== Nucleoredoxin (NXN), Equus caballus ==

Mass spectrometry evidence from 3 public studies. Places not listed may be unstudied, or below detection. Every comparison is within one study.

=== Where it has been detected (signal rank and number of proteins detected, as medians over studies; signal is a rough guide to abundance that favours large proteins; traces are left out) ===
- common digital extensor tendon [no. 2000 of 3800 (1 study)]
- superficial digital flexor tendon [no. 2400 of 4600 (1 study)]
- deep digital flexor tendon [no. 2300 of 3900 (1 study)]
- myofibroblasts [no. 2100 of 3200 (1 study)]
- right atrium [no. 3100 of 4800 (1 study)]